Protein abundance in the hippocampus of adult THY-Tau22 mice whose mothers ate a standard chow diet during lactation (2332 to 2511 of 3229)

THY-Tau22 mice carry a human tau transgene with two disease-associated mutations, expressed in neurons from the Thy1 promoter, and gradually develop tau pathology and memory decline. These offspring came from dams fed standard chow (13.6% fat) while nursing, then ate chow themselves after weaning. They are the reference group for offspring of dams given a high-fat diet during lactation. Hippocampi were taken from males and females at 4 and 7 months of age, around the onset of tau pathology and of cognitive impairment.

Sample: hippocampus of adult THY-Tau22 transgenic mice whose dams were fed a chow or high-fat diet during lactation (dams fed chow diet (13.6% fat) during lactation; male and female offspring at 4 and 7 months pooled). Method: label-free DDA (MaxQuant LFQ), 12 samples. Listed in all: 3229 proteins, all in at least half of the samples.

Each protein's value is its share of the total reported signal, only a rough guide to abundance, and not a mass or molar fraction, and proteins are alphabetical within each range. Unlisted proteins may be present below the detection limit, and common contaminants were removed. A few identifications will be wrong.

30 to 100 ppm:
- Aarsd1
- Abcf2
- Acads
- Acsl4
- Ado
- Adprs
- Ago2
- Agrn
- Aip
- Akt1
- Aldh18a1
- Anxa2
- Ap3s1
- Apba2
- Arpin
- Atpaf1
- Atxn2l
- Babam2
- Bcat2
- Bltp3b
- Bpgm
- Brcc3
- Brinp1
- Btbd8
- Ca14
- Cacna2d2
- Camsap2
- Ccdc22
- Ccdc47
- Cdc42bpb
- Cdh11
- Celf4
- Cfap36
- Cfdp1
- Chid1
- Cnbp
- Cope
- Cox17
- Cpm
- Crbn
- Cryzl1
- Csnk1d
- Csnk1g3/Csnk1g2
- Ctsa
- Daam1
- Dagla
- Dcun1d1
- Ddi2
- Dgkq
- Dip2c
- Dock3
- Drg2
- Eci2
- Eif3g
- Eif3j1/Eif3j2
- Eif4g3
- Elp1
- Elp2
- Emc8
- Ethe1
- Exoc6b
- Exoc7
- Fads2
- Gamt
- Gnpda2
- Gpt
- Grm1
- Hcn2
- Hdhd3
- Hecw2
- Hip1r
- Homer2
- Hsd17b11
- Htra2
- Idi1
- Ighg2b
- Impdh2
- Irgq
- Isoc1
- Ist1
- Kiaa1549
- Kif3b
- Lman2
- Lmtk3
- Lrrtm1
- Lysmd2
- Lztfl1
- Magi2
- Mblac2
- Memo1
- Mettl26
- Micu1
- Mlst8
- Mprip
- Mrrf
- Myh11
- Naa15
- Ngef
- Nhsl2
- Nmt2
- Nrbp2
- Nrp1
- Nup93
- Papss1
- Pcdhgc5
- Pcyox1l
- Pds5b
- Pgam2
- Pik3r4
- Plbd2
- Plcl2
- Pnpo
- Ppm1g
- Ppp2r5b
- Preb
- Prex2
- Ptgr2
- Purg
- Q8C3W1 Uncharacterized protein C1orf198 homolog
- Rab11fip5
- Rab27b
- Rabggtb
- Rae1
- Ranbp3
- Rasa1
- Rbm14
- Rcc2
- Rcn2
- Reps2
- RO60
- Robo2
- Rptor
- Scarb2
- Scfd1
- Scg3
- Seh1l
- Sf1
- Sgsm1
- Slc25a18
- Slc7a8
- Slc9a6
- Slirp
- Smarca4
- Smyd5
- Snx4
- Srpk2
- Srsf10
- Srsf11
- Ssr1
- Ssr4
- Ssrp1
- Stx16
- Stxbp3
- Surf4
- Taco1
- Tanc2
- Taok1
- Tfrc
- Thnsl1
- Timm29
- Tns3
- Tpr
- Tra2a
- Trappc11
- Trappc2
- Trim32
- Trnt1
- Ttll12
- Txndc5
- Uba6
- Ube2z
- Ubxn1
- Ufd1
- Usp15
- Vcam1
- Vps25
- Vwa5a
- Wdr82
- Zer1
- Znrd2